Pleurotus ostreatus PLEOSDRAFT_1090768 Aldedh domain-containing protein [A0A067NHG1]

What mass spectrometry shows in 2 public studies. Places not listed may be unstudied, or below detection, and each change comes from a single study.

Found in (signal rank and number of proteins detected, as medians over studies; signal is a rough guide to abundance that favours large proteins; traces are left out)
- cultured cells; rank 450 of 3500 (2 studies, 200 to 700)

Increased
- Pleurotus ostreatus mycelium grown in submerged culture | xylose only vs glucose only as carbon source | 10x (n=2)
- Pleurotus ostreatus mycelium grown in submerged culture | 30% glucose/70% xylose vs glucose only as carbon source | 2.5x (n=2)